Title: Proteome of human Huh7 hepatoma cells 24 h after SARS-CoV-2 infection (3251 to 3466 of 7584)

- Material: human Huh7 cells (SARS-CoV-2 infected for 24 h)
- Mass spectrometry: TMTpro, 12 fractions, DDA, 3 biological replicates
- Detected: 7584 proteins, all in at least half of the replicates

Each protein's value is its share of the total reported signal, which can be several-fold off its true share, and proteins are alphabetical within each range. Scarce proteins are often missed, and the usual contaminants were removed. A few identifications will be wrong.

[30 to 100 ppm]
- ABCB6
- ABT1
- AGPAT1
- APOL2
- ARHGAP17
- ARL3
- ATG3
- ATP5MK
- ATP7B
- CCDC137
- CDC16
- CDC34
- CDKAL1
- CHMP4A
- CSRP2
- DAXX
- DNAJB12
- DSN1
- EDEM3
- ENDOG
- EPN1
- EPS8
- FARS2
- FGFR4
- FLRT3
- FMC1
- FOXK2
- GABPA
- GET4
- GINS4
- GTF2E2
- H2AC21
- HAUS6
- HMGN3
- IBA57
- KMT2A
- KNTC1
- LGALS3BP
- LYN
- MAP2K3
- MRPL24
- MTF2
- MYO9B
- MYOF
- NIPSNAP3A
- NOA1
- NOVA1
- NRAS
- NSUN4
- NSUN5
- NTS
- PAPSS2
- PLBD1
- POLD2
- POLD3
- PPIP5K2
- PRPF38A
- PTPA
- PURB
- RABGAP1
- RABGGTB
- REXO2
- SETD3
- SLC20A2
- SULT2A1
- TAF9
- TCF25
- TMEM161A
- TOR4A
- TPST1
- UBE2Q1
- USP47
- USP48
- VAC14
- VRK2
- WDR55
- ZC3H8
- ZHX2

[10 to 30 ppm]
- ABHD14B
- ABRAXAS2
- ACOT8
- AGPAT5
- ALG8
- ANAPC2
- ANK3
- ANXA3
- ARIH2
- ARMC10
- ARMH3
- BCR
- BDH2
- BET1L
- BIN1
- BTF3L4
- C17orf75
- C1orf198
- C2orf72
- CCDC134
- CD47
- CD59
- CDC123
- CERS6
- CFAP298
- CFDP1
- CHD3
- CKS1B
- CLP1
- CNOT10
- DAGLB
- DCPS
- DHRS3
- DNAAF10
- DUSP9
- ECHDC3
- ELOA
- ETHE1
- EXOG
- FAM98A
- FBLIM1
- GCC1
- GCHFR
- GHDC
- GINS1
- GM2A
- GNPNAT1
- GPD1L
- GTPBP3
- H3C1
- HEATR5B
- HELZ
- HPF1
- ICE1
- INTS5
- INTS9
- ISOC2
- KLC4
- LARP7
- LRRC8A
- LRRFIP2
- LSM14A
- LUC7L
- MALSU1
- MCM10
- MEN1
- MFN1
- MGAT2
- MIEF1
- MMGT1
- MOB1B
- MRPL43
- MSTO1
- MT-ND5
- NDUFB7
- NEMP1
- NKTR
- NRM
- NXN
- OTULIN
- PARP2
- PCNT
- PDPK1
- PEF1
- PELO
- PEX3
- PI4K2B
- PINX1
- PKP4
- PPM1A
- PPP4R1
- PPP4R3A
- PSMG1
- PTK7
- PTPRK
- RAB3B
- RAB3D
- RABGGTA
- RAF1
- RANBP3
- RBMX2
- RPL26L1
- RRAS2
- RTCA
- SAAL1
- SCO2
- SENP3
- SEPTIN10
- SLC12A7
- SLC38A10
- SMG1
- SNX9
- SORBS3
- SPAST
- SREK1
- STAM
- STRN
- SUN2
- SUOX
- SWAP70
- TBC1D5
- TENT4B
- TERF2
- THUMPD3
- TIMELESS
- TK1
- TMEM11
- TMEM120A
- TWF2
- UBE2A
- UBL5
- UQCC1
- UQCRH
- USP15
- VPS13C
- VPS18
- YIPF4
- ZC3H7A